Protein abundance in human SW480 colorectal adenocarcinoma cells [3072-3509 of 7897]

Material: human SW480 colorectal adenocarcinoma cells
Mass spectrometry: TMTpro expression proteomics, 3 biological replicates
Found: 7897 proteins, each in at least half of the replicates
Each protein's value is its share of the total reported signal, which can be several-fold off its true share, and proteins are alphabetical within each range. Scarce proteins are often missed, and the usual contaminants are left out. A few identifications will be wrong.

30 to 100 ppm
AAMDC
ABCC4
ABHD14B
ABHD16A
ABR
ABRAXAS2
ACTR5
ADGRE5
ADPGK
AFG2A
AFTPH
AGMAT
AGPAT5
AIDA
AK6
AKAP1
AKAP17A
ALG5
ALG9
ANK3
ANKRD54
ANO6
APOO
ARAP1
ARF4
ARHGAP17
ARHGEF16
ARID2
ARL6IP4
ARMC8
ARPIN
ARRB1
ARRB2
ASL
ASMTL
ATAD2
ATM
ATP11A
ATP2C1
ATP6AP2
ATP6V0A2
ATP6V1H
ATR
AUP1
BCL9L
BCOR
BICD2
BNIP1
BPNT2
BRI3BP
BUD13
C8orf33
CAMSAP1
CASP2
CASZ1
CAV1
CCDC134
CCDC59
CCNT1
CD47
CDC40
CDC42BPB
CDCA8
CDK4
CDK5
CDK5RAP1
CENPB
CEP131
CETN2
CGN
CHCHD2
CHD2
CHEK1
CHLSN
CNOT10
CNOT7
CNOT9
CNTN1
COG1
COPS8
CRAT
CREG1
CRELD2
CRKL
CRLF3
CRYZL1
CXorf38
CYP20A1
DCUN1D5
DDRGK1
DDX51
DHODH
DHX57
DHX8
DNAJB12
DNPEP
DOCK9
DSC2
DUS2
ECE1
ECHDC1
EGLN1
EHBP1
EHMT2
EIF1AD
EIF2D
EIF4G3
EIPR1
ELOA
EML2
ENO3
EPHX2
EPS15
EPS8
ERCC2
ERGIC1
ERGIC3
ERI3
ERLEC1
EZH2
FAAH
FAH
FAM204A
FASTKD2
FBXO22
FCF1
FDX1
FKBP15
FN3K
FOCAD
FTH1
FUCA1
FUNDC2
FXN
GALM
GBF1
GCA
GCFC2
GEMIN2
GFER
GGA1
GLE1
GLMN
GLRX
GNB1L
GNS
GPD1L
GPRC5A
GPRIN1
GPX2
GSTZ1
GTF2E1
GTF3A
HARS2
HAUS6
HAX1
HERC2
HIRA
HMGN3
HMGN4
IBA57
IFT74
INTS4
INTS6
IPO11
IPO8
IREB2
IRF3
ISG15
ITFG2
ITGA2
ITGA3
ITGAV
ITSN2
JMJD1C
KCNAB2
KCTD10
KHK
KIF3A
KLC4
KRI1
KYAT3
L2HGDH
LAMP2
LCK
LGALS8
LIPA
LLPH
LNPK
LSM3
LTV1
LZTFL1
MAEA
MAN1A1
MAN2B1
MAP7
MAPK3
MAPKAPK2
MARK2
MARK3
MAVS
MAX
MBOAT7
MECP2
MED17
MED24
METTL2B
MFN1
MGA
MGRN1
MGST2
MICAL3
MKLN1
MLF2
MLH1
MME
MORC2
MPHOSPH8
MRPL20
MRPL27
MRPL32
MRPL50
MRPL55
MRPS17
MRPS25
MSTO1
MTCH1
MTPAP
MTX2
MYO10
NBN
NCAPG2
NCBP3
NCK1
NDC80
NDE1
NDUFA12
NDUFA6
NDUFAF1
NDUFB6
NDUFB9
NECAP1
NECAP2
NEDD4L
NEK7
NELFCD
NFKB2
NHEJ1
NMNAT3
NOTCH1
NPM3
NPTN
NSD2
NUBP2
NUCB1
NUDT9
NUF2
NUMB
NUP35
NUP43
NVL
OCIAD1
OCLN
ORC5
ORC6
OTUD6B
OXA1L
PAK1
PALM2AKAP2
PAM
PANK4
PCBD2
PCNT
PDF
PDIA5
PDLIM2
PEX19
PHF8
PHLDA1
PIGT
PKN2
PKP1
PLEKHA5
PML
PNPLA6
POGLUT2
POGLUT3
POLE
POLR1D
POLR1G
POLR2G
POLR2I
POLR3C
POLR3E
PPCS
PPHLN1
PPIL2
PPP1R13L
PPP1R18
PPP2R5A
PRAG1
PRKAB1
PRKACB
PRKRIP1
PRPSAP1
PRXL2B
PYM1
RAB22A
RABGAP1
RABL6
RAI1
RARS2
RBBP9
RBM19
RBPJ
RCC1L
REXO4
RFK
RHOG
RIMOC1
RIOK2
RIOK3
RIOX1
RMDN3
RNASEH2C
RNF167
RNF213
RNGTT
RPRD1A
RRAGC
RSRC2
RTCA
RUNX1
RUSF1
SACS
SAP30
SAR1B
SCAF8
SCARB1
SCO1
SDCBP
SDE2
SDF2
SDHAF3
SEC24A
SEL1L
SF3B5
SH3GLB1
SHROOM3
SIRT1
SLC25A12
SLC25A29
SLC27A4
SLC38A5
SLC39A10
SMTN
SMYD5
SNRPC
SNRPE
SOAT1
SORBS2
SOX9
SPAG7
SPATS2
SPIN1
SPTA1
SRBD1
SSR1
STK3
STK39
STRN3
STX12
STX5
SYPL1
TAF6
TAF7
TARBP2
TASOR
TAX1BP3
TBC1D9B
TEX10
THG1L
TIA1
TIMM23
TIMMDC1
TM9SF1
TMEM33
TNRC6B
TOLLIP
TOR1A
TPMT
TPRKB
TRIM4
TRIM56
TRIP4
TRMT11
TRMT5
TSPAN6
TTC9C
TXNDC9
TXNL4A
UBE2E1
UBE2G1
UBE2R2
UBE3C
UBR1
UNG
UNK
UPF2
USP16
USP48
VMP1
VPS16
VPS18
VPS25
VPS26B
VPS28
VPS33B
WASHC4
WDR11
WDR18
WDR26
WDR33
WDR6
WDR74
WIZ
XIAP
XPC
XPNPEP3
XXYLT1
YEATS4
YRDC
ZC3H13
ZMYM2
ZNF280C
ZNF384
ZNF460
ZNF830